Title: fmo-2 (Dimethylaniline monooxygenase) in Caenorhabditis elegans

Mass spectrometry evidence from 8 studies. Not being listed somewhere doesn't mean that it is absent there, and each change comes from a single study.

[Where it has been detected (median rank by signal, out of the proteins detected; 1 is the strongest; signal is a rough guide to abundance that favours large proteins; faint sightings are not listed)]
* young adult  rank 1200 of 4900 (1 study)
* whole organism  rank 1800 of 4200 (2 studies, 1600 to 2000)
* whole animal  rank 1400 of 2200 (1 study)
* whole body  rank 2500 of 4900 (2 studies, 1500 to 3500)

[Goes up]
* ncl-1 RNAi vs control RNAi at adult day 2 — whole adult Caenorhabditis elegans worms fed E. coli HT115 — 6.2× (n=5)
* ncl-1 RNAi vs control RNAi at adult day 6 — whole adult Caenorhabditis elegans worms fed E. coli HT115 — 2.2× (n=5)
* adult day 12 vs adult day 2, both control RNAi — whole adult Caenorhabditis elegans worms fed E. coli HT115 — 5.6× (n=5)
* metformin (100 mM) vs untreated, in wild-type worms — whole wild-type Caenorhabditis elegans worms grown on E. coli — 3.7× (n=3)

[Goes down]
* added Sip1 vs no added chaperone — soluble fraction of lysate from non-synchronized hsp-17 deletion Caenorhabditis elegans heated at 37 °C — 2.5× (n=4)
* added Sip1 vs no added chaperone — insoluble fraction of lysate from non-synchronized hsp-17 deletion Caenorhabditis elegans heated at 37 °C — 1.6× (n=4)
* day 5 vs day 1 of adulthood, wild type — whole adult C. elegans worms — 5.5× (n=4)
* ncl-1 RNAi vs control RNAi at adult day 12 — whole adult Caenorhabditis elegans worms fed E. coli HT115 — 2.1× (n=5)